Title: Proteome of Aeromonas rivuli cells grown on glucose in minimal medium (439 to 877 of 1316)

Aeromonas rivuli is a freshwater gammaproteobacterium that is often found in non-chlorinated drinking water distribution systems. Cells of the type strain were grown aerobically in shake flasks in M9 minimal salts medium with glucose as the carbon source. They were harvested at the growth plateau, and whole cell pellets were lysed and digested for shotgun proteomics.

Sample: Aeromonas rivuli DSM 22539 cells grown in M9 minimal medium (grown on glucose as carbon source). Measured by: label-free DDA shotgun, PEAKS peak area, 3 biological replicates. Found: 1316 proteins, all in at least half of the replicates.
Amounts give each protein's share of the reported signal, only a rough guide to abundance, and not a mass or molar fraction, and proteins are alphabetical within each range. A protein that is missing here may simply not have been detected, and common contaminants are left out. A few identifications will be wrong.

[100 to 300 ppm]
id,name
csrA,Translational regulator CsrA
rplP,Large ribosomal subunit protein uL16
rplW,Large ribosomal subunit protein uL23
rpmI,Large ribosomal subunit protein bL35
rpsN,Small ribosomal subunit protein uS14
WP_005300047.1,leucine-responsive transcriptional regulator Lrp
WP_005300683.1,50S ribosomal protein L20
WP_005308111.1,rod shape-determining protein
WP_005309452.1,30S ribosomal protein S21
WP_005316548.1,RNA chaperone/antiterminator CspA
WP_005317918.1,cold-shock protein
WP_005890831.1,two-component system response regulator OmpR
WP_005890927.1,preprotein translocase subunit SecY
WP_005892521.1,biopolymer transporter ExbD
WP_005892554.1,xanthine phosphoribosyltransferase
WP_005895045.1,RNA chaperone Hfq
WP_005895417.1,nitrogen regulatory protein P-II
WP_005895973.1,septum site-determining protein MinD
WP_005896722.1,phosphoribulokinase
WP_005898824.1,YbaB/EbfC family nucleoid-associated protein
WP_005900342.1,acetyl-CoA carboxylase biotin carboxylase subunit
WP_005900347.1,type II 3-dehydroquinate dehydratase
WP_005901610.1,serine protease inhibitor ecotin
WP_005902590.1,uridine kinase
WP_040319391.1,hypothetical protein
WP_042018200.1,transcription antitermination factor NusB
WP_042039499.1,high frequency lysogenization protein HflD
WP_042039516.1,mannose-6-phosphate isomerase class I
WP_042039581.1,glycine--tRNA ligase subunit alpha
WP_042039582.1,glycine--tRNA ligase subunit beta
WP_042039593.1,porphobilinogen synthase
WP_042039597.1,ubiquinone biosynthesis regulatory protein kinase UbiB
WP_042039607.1,PhoH family protein
WP_042039613.1,3-isopropylmalate dehydratase small subunit
WP_042039670.1,D-sedoheptulose 7-phosphate isomerase
WP_042039672.1,acyl-CoA dehydrogenase FadE
WP_042039765.1,glutamate-5-semialdehyde dehydrogenase
WP_042039769.1,esterase FrsA
WP_042039770.1,aminoacyl-histidine dipeptidase
WP_042039779.1,TonB-dependent receptor
WP_042039781.1,DUF3450 domain-containing protein
WP_042039787.1,tetratricopeptide repeat protein
WP_042039799.1,IMP dehydrogenase
WP_042039822.1,2-oxoglutarate dehydrogenase E1 component
WP_042039845.1,cytochrome c oxidase accessory protein CcoG
WP_042039847.1,thiol:disulfide interchange protein DsbA/DsbL
WP_042039865.1,threonine ammonia-lyase biosynthetic
WP_042039900.1,alanine dehydrogenase
WP_042039919.1,shikimate dehydrogenase
WP_042039977.1,1 4-dihydroxy-2-naphthoyl-CoA synthase
WP_042039997.1,iron-containing alcohol dehydrogenase
WP_042040005.1,homoserine O-succinyltransferase
WP_042040052.1,carbonate dehydratase
WP_042040173.1,co-chaperone DjlA
WP_042040201.1,DUF4136 domain-containing protein
WP_042040214.1,vegetatible incompatibility protein HET-E-1
WP_042040216.1,sigma-54 dependent transcriptional regulator
WP_042040266.1,exodeoxyribonuclease III
WP_042040293.1,tryptophan synthase subunit alpha
WP_042040349.1,methyl-accepting chemotaxis protein
WP_042040353.1,thioredoxin-dependent thiol peroxidase
WP_042040386.1,cysteine/glutathione ABC transporter permease/ATP-binding protein CydD
WP_042040391.1,META domain-containing protein
WP_042040394.1,bifunctional aspartate kinase/homoserine dehydrogenase I
WP_042040597.1,phosphatase
WP_042040620.1,type VI secretion system effector Hcp1
WP_042040628.1,FAD-binding oxidoreductase
WP_042040654.1,efflux RND transporter periplasmic adaptor subunit
WP_042040655.1,patatin-like phospholipase RssA
WP_042040662.1,OmpA family protein
WP_042040689.1,copper homeostasis protein CutC
WP_042040692.1,M48 family metallopeptidase
WP_042040703.1,cardiolipin synthase
WP_042040719.1,cell division protein ZipA
WP_042040759.1,ribosome recycling factor
WP_042040790.1,FAD:protein FMN transferase
WP_042040818.1,YqgE/AlgH family protein
WP_042040827.1,3-deoxy-8-phosphooctulonate synthase
WP_042040840.1,succinylglutamate-semialdehyde dehydrogenase
WP_042040887.1,GMP reductase
WP_042040929.1,L D-transpeptidase family protein
WP_042040935.1,dipeptidase PepE
WP_042040950.1,phosphoadenylyl-sulfate reductase
WP_042041065.1,tRNA (guanosine(46)-N7)-methyltransferase TrmB
WP_042041096.1,3-methyl-2-oxobutanoate hydroxymethyltransferase
WP_042041100.1,ABC transporter ATP-binding protein
WP_042041107.1,YtfJ family protein
WP_042041137.1,mechanosensitive ion channel family protein
WP_042041141.1,1-acyl-sn-glycerol-3-phosphate acyltransferase
WP_042041166.1,1 4-alpha-glucan branching protein GlgB
WP_042041168.1,4-alpha-glucanotransferase
WP_042041175.1,polynucleotide adenylyltransferase PcnB
WP_042041186.1,RNA-binding protein
WP_042041261.1,UTP--glucose-1-phosphate uridylyltransferase GalU
WP_042041304.1,6 7-dimethyl-8-ribityllumazine synthase
WP_042041311.1,1-deoxy-D-xylulose-5-phosphate synthase
WP_042041326.1,translation initiation factor IF-2
WP_042041481.1,PatB family C-S lyase
WP_042041488.1,type I DNA topoisomerase
WP_042041513.1,molybdopterin-guanine dinucleotide biosynthesis protein B
WP_042041520.1,lipoprotein
WP_042041576.1,TIGR04219 family outer membrane beta-barrel protein
WP_042041599.1,type IVa pilus ATPase TapT
WP_042041603.1,YggT family protein
WP_042041617.1,phosphopentomutase
WP_042041641.1,aspartate kinase
WP_042041651.1,YjaG family protein
WP_042041703.1,bifunctional D-glycero-beta-D-manno-heptose-7-phosphate kinase/D-glycero-beta-D-manno-heptose 1-phosphate adenylyltransferase HldE
WP_042041712.1,GspB family T2SS assembly factor variant ExeB
WP_042041738.1,bacterioferritin
WP_042041781.1,patatin-like phospholipase family protein
WP_042041797.1,dephospho-CoA kinase
WP_042041805.1,UDP-3-O-acyl-N-acetylglucosamine deacetylase
WP_042041905.1,RNase adapter RapZ
WP_042041919.1,UDP-N-acetylglucosamine 1-carboxyvinyltransferase
WP_042041969.1,hypothetical protein
WP_042041993.1,AsmA family protein
WP_042042028.1,single-stranded DNA-binding protein
WP_042042050.1,HesA/MoeB/ThiF family protein
WP_042042189.1,alpha/beta hydrolase YcfP
WP_042042226.1,pyridoxal phosphate-dependent aminotransferase
WP_042042227.1,trans-2-enoyl-CoA reductase family protein
WP_042042236.1,lactoylglutathione lyase
WP_042042265.1,Gfo/Idh/MocA family oxidoreductase
WP_042042339.1,formate-dependent phosphoribosylglycinamide formyltransferase
WP_042042380.1,CBS domain-containing protein
WP_042042388.1,methyl-accepting chemotaxis protein
WP_042042418.1,phenylalanine--tRNA ligase subunit beta
WP_042042436.1,universal stress protein UspE
WP_042042443.1,cytochrome-c oxidase cbb3-type subunit III
WP_042042452.1,aminopeptidase N
WP_042042518.1,50S ribosomal protein L31
WP_042042565.1,ATP-dependent protease subunit HslV
WP_042042567.1,arginine--tRNA ligase
WP_042042608.1,lipocalin family protein
WP_042042659.1,two-component system sensor histidine kinase EnvZ
WP_042042683.1,molecular chaperone DnaJ
WP_042042704.1,NAD(+) kinase
WP_042042772.1,orotate phosphoribosyltransferase
WP_042042858.1,bifunctional methylenetetrahydrofolate dehydrogenase/methenyltetrahydrofolate cyclohydrolase FolD
WP_042042887.1,peptide ABC transporter substrate-binding protein SapA
WP_042042894.1,amidophosphoribosyltransferase
WP_042042897.1,serine--tRNA ligase
WP_042042924.1,fatty acid oxidation complex subunit alpha FadJ
WP_042042935.1,DUF465 domain-containing protein
WP_042043031.1,ribonuclease III
WP_042043111.1,SDR family oxidoreductase
WP_042043127.1,ATP-dependent Clp endopeptidase proteolytic subunit ClpP
WP_042043128.1,ATP-dependent protease ATP-binding subunit ClpX
WP_042043131.1,cytidine deaminase
WP_042043158.1,pirin family protein
WP_042043211.1,bifunctional histidinol-phosphatase/imidazoleglycerol-phosphate dehydratase HisB
WP_042043225.1,adenine phosphoribosyltransferase
WP_042043237.1,chorismate synthase
WP_042043305.1,TIGR02647 family protein
WP_042043339.1,magnesium transporter
WP_042043377.1,molybdenum ABC transporter ATP-binding protein
WP_042043437.1,glycerol kinase GlpK
WP_042043482.1,ABC transporter substrate-binding protein
WP_042043484.1,ABC transporter permease
WP_042043488.1,pyruvate formate lyase 1-activating protein
WP_042043573.1,EAL domain-containing protein
WP_042043682.1,NADH-quinone oxidoreductase subunit NuoG
WP_042043690.1,NADH-quinone oxidoreductase subunit B
WP_042043708.1,low-specificity L-threonine aldolase
WP_042043723.1,DEAD/DEAH box helicase
WP_042043753.1,nucleoside-diphosphate kinase
WP_042043766.1,ribosome biogenesis GTPase Der
WP_042043771.1,phosphoenolpyruvate synthase
WP_042043782.1,pilus assembly protein FimV
WP_042043785.1,acetyl-CoA carboxylase carboxyltransferase subunit beta
WP_042043811.1,hypothetical protein
WP_042043940.1,substrate-binding domain-containing protein
WP_042043957.1,NAD(P)H-flavin reductase
WP_042043995.1,amino acid ABC transporter substrate-binding protein
WP_042044027.1,glutamine--fructose-6-phosphate transaminase (isomerizing)
WP_042044141.1,DUF2057 domain-containing protein
WP_042044186.1,ribonuclease R
WP_042044219.1,transporter substrate-binding domain-containing protein
WP_042044264.1,sulfate ABC transporter substrate-binding protein
WP_042044274.1,argininosuccinate lyase
WP_042044329.1,zinc transporter ZntB
WP_042044366.1,SIMPL domain-containing protein
WP_052448237.1,glycosyltransferase family 2 protein
WP_052448275.1,TolC family protein
WP_084218138.1,NAD-dependent DNA ligase LigA
WP_084218164.1,HlyD family efflux transporter periplasmic adaptor subunit
WP_157013822.1,pyridoxamine 5'-phosphate oxidase
WP_157013950.1,TolC family protein
WP_157014067.1,Slp family lipoprotein
WP_157014136.1,bifunctional aspartate kinase/homoserine dehydrogenase II
WP_198135237.1,archaetidylserine decarboxylase
WP_198135300.1,molybdopterin molybdotransferase MoeA
WP_198135312.1,NADH-quinone oxidoreductase subunit C/D
WP_224430442.1,DUF4377 domain-containing protein
WP_224430468.1,PTS fructose transporter subunit IIBC
WP_224430490.1,bifunctional phosphoribosyl-AMP cyclohydrolase/phosphoribosyl-ATP diphosphatase HisIE
WP_224430509.1,chromosome partition protein MukB
WP_224430535.1,lipoprotein-releasing ABC transporter permease subunit LolE
WP_224430559.1,type VI secretion system-associated FHA domain protein TagH
WP_224430638.1,heavy metal-binding domain-containing protein
WP_224430657.1,ABC transporter ATP-binding protein
WP_224430668.1,hypothetical protein
WP_224430676.1,hypothetical protein
WP_224430689.1,glutathione S-transferase family protein
WP_224430691.1,hypothetical protein
WP_224430706.1,4-hydroxy-tetrahydrodipicolinate reductase
WP_224430755.1,HTH-type transcriptional regulator HdfR
WP_224430790.1,molybdopterin molybdotransferase MoeA
WP_224430887.1,VacJ family lipoprotein
WP_224430888.1,c-type cytochrome biogenesis protein CcmI
WP_224430921.1,TetR/AcrR family transcriptional regulator
WP_224430951.1,FAD-binding oxidoreductase
WP_224430960.1,beta-ketoacyl-ACP synthase II
WP_224430965.1,efflux RND transporter periplasmic adaptor subunit
WP_224430968.1,OmpA family protein
WP_224431009.1,L D-transpeptidase family protein
WP_224431131.1,FAD-dependent monooxygenase
WP_224431168.1,MsnO8 family LLM class oxidoreductase
WP_224431178.1,archaetidylserine decarboxylase
WP_224431214.1,bifunctional phosphoribosylaminoimidazolecarboxamide formyltransferase/IMP cyclohydrolase
WP_224431221.1,RNA polymerase sigma factor RpoD
WP_224431245.1,FAD-binding oxidoreductase
WP_224431312.1,prolipoprotein diacylglyceryl transferase
WP_224431350.1,sulfate ABC transporter ATP-binding protein
WP_224431363.1,argininosuccinate lyase
WP_224431381.1,GspD family T2SS secretin variant ExeD
WP_224431417.1,pilus (MSHA type) biogenesis protein MshL
WP_224431508.1,HslU--HslV peptidase ATPase subunit
WP_224431522.1,MOSC domain-containing protein
WP_224431612.1,glycine--tRNA ligase subunit alpha
WP_224431638.1,TonB-dependent siderophore receptor
WP_224431655.1,oligopeptidase A
WP_224431660.1,accessory factor UbiK family protein
WP_224431661.1,lipase
WP_224431664.1,branched-chain amino acid ABC transporter substrate-binding protein
WP_224431747.1,shikimate dehydrogenase
WP_224431776.1,NAD(P)H-dependent oxidoreductase
WP_224431779.1,S9 family peptidase
WP_224431809.1,heme biosynthesis protein HemY
WP_224431832.1,iron-containing alcohol dehydrogenase
WP_224431897.1,YhcB family protein
WP_224432026.1,DUF3300 domain-containing protein
WP_224432028.1,phosphoserine phosphatase SerB
WP_224432073.1,mechanosensitive ion channel family protein
WP_224432095.1,ABC transporter ATP-binding protein
WP_224432157.1,aminoacyl-histidine dipeptidase
WP_224432210.1,glutamate-5-semialdehyde dehydrogenase
WP_224432246.1,LPS assembly protein LptD
WP_224432265.1,DUF4136 domain-containing protein
WP_224432302.1,bifunctional 3 4-dihydroxy-2-butanone-4-phosphate synthase/GTP cyclohydrolase II
WP_224432467.1,bifunctional aspartate kinase/homoserine dehydrogenase I
WP_224432523.1,tryptophan synthase subunit alpha
WP_224432534.1,efflux RND transporter permease subunit
WP_224432541.1,beta-N-acetylglucosaminidase domain-containing protein
WP_224432545.1,M20 family metallopeptidase
WP_224432556.1,dethiobiotin synthase
WP_224432557.1,protease HtpX
WP_224432601.1,acyl-CoA dehydrogenase FadE
WP_224432663.1,aldo/keto reductase family oxidoreductase
WP_224432669.1,HAD-IIA family hydrolase
WP_224432706.1,pilus assembly protein FimV
WP_224432777.1,DUF3379 domain-containing protein
WP_224432785.1,fatty acid oxidation complex subunit alpha FadJ
WP_224432845.1,Na(+)/H(+) antiporter NhaB
WP_224432854.1,threonine--tRNA ligase
WP_224432856.1,phenylalanine--tRNA ligase subunit beta
WP_224432876.1,aminopeptidase N
WP_224432927.1,undecaprenyldiphospho-muramoylpentapeptide beta-N-acetylglucosaminyltransferase
WP_224432971.1,ATP-dependent zinc protease
WP_224432987.1,leucyl aminopeptidase family protein
WP_224433005.1,hypothetical protein
WP_224433053.1,sensor domain-containing diguanylate cyclase
WP_232301913.1,phosphomethylpyrimidine synthase ThiC

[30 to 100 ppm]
id,protein
rpmB,Large ribosomal subunit protein bL28
rpsT,Small ribosomal subunit protein bS20
WP_005308670.1,transcriptional regulator ArgR
WP_005323752.1,50S ribosomal protein L33
WP_005896890.1,succinate dehydrogenase hydrophobic membrane anchor protein
WP_005898862.1,RNA polymerase sigma factor RpoE
WP_005899653.1,chemotaxis response regulator CheY
WP_005902592.1,dCTP deaminase
WP_040319409.1,translation initiation factor IF-3
WP_042039599.1,bifunctional demethylmenaquinone methyltransferase/2-methoxy-6-polyprenyl-1 4-benzoquinol methylase UbiE
WP_042039695.1,translocation/assembly module TamB
WP_042039724.1,N-acetylglucosamine-specific PTS transporter subunit IIBC
WP_042039814.1,peptide ABC transporter substrate-binding protein
WP_042039880.1,BMP family ABC transporter substrate-binding protein
WP_042039962.1,SDR family oxidoreductase
WP_042039984.1,YdcF family protein
WP_042040039.1,type VI secretion system effector Hcp1
WP_042040199.1,OsmC family protein
WP_042040212.1,peptidylprolyl isomerase
WP_042040274.1,DUF805 domain-containing protein
WP_042040300.1,L-threonylcarbamoyladenylate synthase
WP_042040317.1,aerobic respiration two-component sensor histidine kinase ArcB
WP_042040380.1,beta-ketoacyl-ACP synthase III
WP_042040473.1,peptide chain release factor 3
WP_042040695.1,phosphate regulon transcriptional regulator PhoB
WP_042040780.1,isocitrate dehydrogenase
WP_042040822.1,alanine:cation symporter family protein
WP_042040835.1,aminoacyl-tRNA hydrolase
WP_042040836.1,redox-regulated ATPase YchF
WP_042040846.1,DNA-binding transcriptional regulator KdgR
WP_042040855.1,ribulose-phosphate 3-epimerase
WP_042040875.1,methyl-accepting chemotaxis protein
WP_042040907.1,LPS assembly lipoprotein LptE
WP_042040923.1,large-conductance mechanosensitive channel protein MscL
WP_042040939.1,class II fumarate hydratase
WP_042040941.1,trifunctional transcriptional regulator/proline dehydrogenase/L-glutamate gamma-semialdehyde dehydrogenase
WP_042040943.1,replicative DNA helicase
WP_042041116.1,sulfate adenylyltransferase subunit CysN
WP_042041486.1,protease SohB
WP_042041512.1,FUSC family protein
WP_042041565.1,protein TolQ
WP_042041586.1,ABC transporter substrate-binding protein
WP_042041704.1,LpxL/LpxP family Kdo(2)-lipid IV(A) lauroyl/palmitoleoyl acyltransferase
WP_042041720.1,ABC-type transport auxiliary lipoprotein family protein
WP_042041723.1,intermembrane transport protein PqiB
WP_042041806.1,cell division protein FtsA
WP_042041821.1,division/cell wall cluster transcriptional repressor MraZ
WP_042041891.1,cytochrome bc complex cytochrome b subunit
WP_042041896.1,outer membrane-stress sensor serine endopeptidase DegS
WP_042041922.1,ribosome-associated protein
WP_042042068.1,lipid A ABC transporter ATP-binding protein/permease MsbA
WP_042042143.1,D-amino acid dehydrogenase
WP_042042163.1,pyridoxamine 5'-phosphate oxidase family protein
WP_042042166.1,DUF4357 domain-containing protein
WP_042042263.1,inositol-1-monophosphatase
WP_042042290.1,crotonase/enoyl-CoA hydratase family protein
WP_042042345.1,S1-like domain-containing RNA-binding protein
WP_042042362.1,D-alanine--D-alanine ligase
WP_042042385.1,selenide water dikinase SelD
WP_042042437.1,FNR family transcription factor
WP_042042450.1,RNA chaperone ProQ
WP_042042451.1,carboxy terminal-processing peptidase
WP_042042490.1,beta-ketoacyl-ACP synthase II
WP_042042494.1,ACP S-malonyltransferase
WP_042042496.1,ketoacyl-ACP synthase III
WP_042042628.1,translational GTPase TypA
WP_042042653.1,pimeloyl-ACP methyl ester esterase BioH
WP_042042730.1,serine O-acetyltransferase
WP_042042755.1,lipopolysaccharide heptosyltransferase II
WP_042042922.1,HTH-type transcriptional regulator CysB
WP_042042987.1,5'/3'-nucleotidase SurE
WP_042043001.1,phosphoribosylamine--glycine ligase
WP_042043119.1,lipoprotein-releasing ABC transporter permease subunit
WP_042043165.1,triose-phosphate isomerase
WP_042043179.1,chromosome partition protein MukE
WP_042043247.1,fused PTS fructose transporter subunit IIA/HPr protein
WP_042043445.1,3-deoxy-7-phosphoheptulonate synthase
WP_042043449.1,DUF413 domain-containing protein
WP_042043603.1,type I secretion system permease/ATPase
WP_042043697.1,TPM domain-containing protein
WP_042043730.1,CBS domain-containing protein
WP_042043758.1,type IV pilus biogenesis/stability protein PilW
WP_042043781.1,aspartate-semialdehyde dehydrogenase
WP_042043810.1,oxygen-insensitive NADPH nitroreductase
WP_042043817.1,histidine--tRNA ligase
WP_042043904.1,efflux RND transporter periplasmic adaptor subunit
WP_042043959.1,transcription termination factor Rho
WP_042043964.1,ATP-dependent RNA helicase RhlB
WP_042043967.1,DUF4382 domain-containing protein
WP_042044145.1,amino acid ABC transporter permease
WP_042044169.1,NADP-dependent oxidoreductase
WP_042044210.1,ribosome maturation factor RimM
WP_042044212.1,CNNM domain-containing protein
WP_042044232.1,SLC13 family permease
WP_042044245.1,aspartate/tyrosine/aromatic aminotransferase
WP_042044361.1,hypothetical protein
WP_042044403.1,NCS2 family permease
WP_042652500.1,hypothetical protein
WP_052448167.1,transporter
WP_084218219.1,O-antigen ligase family protein
WP_157014025.1,TolC family protein
WP_157014106.1,amino acid ABC transporter permease
WP_198135209.1,ABC transporter ATP-binding protein
WP_198135255.1,CPBP family intramembrane metalloprotease
WP_224430434.1,ketoacyl-ACP synthase III
WP_224430485.1,histidinol dehydrogenase
WP_224430489.1,imidazole glycerol phosphate synthase subunit HisF
WP_224430587.1,crotonase/enoyl-CoA hydratase family protein
WP_224430591.1,ABC-F family ATPase
WP_224430662.1,mechanosensitive ion channel family protein
WP_224430700.1,M35 family metallo-endopeptidase
WP_224430713.1,HlyD family type I secretion periplasmic adaptor subunit
WP_224430805.1,cytochrome c3 family protein
WP_224430882.1,tRNA 2-thiouridine(34) synthase MnmA
WP_224430895.1,chemotaxis protein CheA
WP_224430919.1,glucokinase
WP_224430985.1,phosphate ABC transporter substrate-binding protein PstS family protein
WP_224431031.1,acyl-ACP--UDP-N-acetylglucosamine O-acyltransferase
WP_224431033.1,UDP-3-O-(3-hydroxymyristoyl)glucosamine N-acyltransferase
WP_224431062.1,tyrosine--tRNA ligase
WP_224431076.1,hemerythrin domain-containing protein
WP_224431079.1,lipoprotein insertase outer membrane protein LolB
WP_224431097.1,3-dehydroquinate synthase
WP_224431124.1,D-2-hydroxyacid dehydrogenase
WP_224431160.1,trifunctional transcriptional regulator/proline dehydrogenase/L-glutamate gamma-semialdehyde dehydrogenase
WP_224431183.1,ATP-binding cassette domain-containing protein
WP_224431192.1,M20/M25/M40 family metallo-hydrolase
WP_224431195.1,2-isopropylmalate synthase
WP_224431297.1,NAD+ synthase
WP_224431317.1,arginine ABC transporter permease ArtQ
WP_224431353.1,sulfate ABC transporter substrate-binding protein
WP_224431420.1,MSHA biogenesis protein MshI
WP_224431469.1,CDP-diacylglycerol--serine O-phosphatidyltransferase
WP_224431471.1,membrane assembly protein AsmA
WP_224431506.1,arginine--tRNA ligase
WP_224431594.1,glycine C-acetyltransferase
WP_224431603.1,Xaa-Pro dipeptidase
WP_224431622.1,SCP2 sterol-binding domain-containing protein
WP_224431736.1,PfkB family carbohydrate kinase
WP_224431750.1,adenosine deaminase
WP_224431766.1,type I pantothenate kinase
WP_224431854.1,HesA/MoeB/ThiF family protein
WP_224431881.1,methyl-accepting chemotaxis protein
WP_224431939.1,methyl-accepting chemotaxis protein
WP_224431965.1,glycogen synthase GlgA
WP_224431971.1,ABC-type transport auxiliary lipoprotein family protein
WP_224432121.1,UTP--glucose-1-phosphate uridylyltransferase GalU
WP_224432127.1,opacity-associated protein A
WP_224432134.1,TIGR01777 family oxidoreductase
WP_224432208.1,esterase FrsA
WP_224432209.1,glutamate 5-kinase
WP_224432275.1,bifunctional UDP-sugar hydrolase/5'-nucleotidase UshA
WP_224432294.1,pentaheme c-type cytochrome TorC
WP_224432315.1,30S ribosome-binding factor RbfA
WP_224432333.1,carboxypeptidase M32
WP_224432458.1,beta-ketoacyl-ACP synthase III
WP_224432460.1,cysteine/glutathione ABC transporter ATP-binding protein/permease CydC
WP_224432529.1,acyl-CoA thioesterase II
WP_224432577.1,glutamine--tRNA ligase
WP_224432604.1,DUF2066 domain-containing protein
WP_224432613.1,transporter substrate-binding domain-containing protein
WP_224432703.1,MetQ/NlpA family ABC transporter substrate-binding protein
WP_224432769.1,bifunctional metallophosphatase/5'-nucleotidase
WP_224432773.1,acetyl-CoA C-acyltransferase
WP_232301975.1,autotransporter outer membrane beta-barrel domain-containing protein